G3NSC0 (Peptidylprolyl isomerase) in Gasterosteus aculeatus

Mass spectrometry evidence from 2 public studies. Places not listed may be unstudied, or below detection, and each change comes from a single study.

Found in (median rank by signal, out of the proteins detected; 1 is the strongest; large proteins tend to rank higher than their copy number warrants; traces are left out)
* body cavity fluid  #36 of 150 (1 study)
* body cavity fluid (Gasterosteus aculeatus with Schistocephalus solidus)  #120 of 180 (1 study)
* gill  #360 of 1200 (1 study)